**HR – Lysine-specific demethylase hairless in Homo sapiens [O43593]**

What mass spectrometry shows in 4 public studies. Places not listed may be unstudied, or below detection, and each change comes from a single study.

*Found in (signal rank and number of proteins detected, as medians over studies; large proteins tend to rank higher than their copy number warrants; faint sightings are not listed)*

WM239A cells | no. 2200 of 7100 (1 study)
melanoma | no. 4500 of 7300 (1 study)

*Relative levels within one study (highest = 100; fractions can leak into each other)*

HCC1569 cells 100, HCC1937 cells 85, SK-BR-3 cells 72, LCC2 cells 66, down to MCF7 cells 55

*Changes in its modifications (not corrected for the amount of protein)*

S833 phosphorylation (O43593): 10% serum (10 min) vs untreated — human BT-474 cells — 5.2× higher (n=4)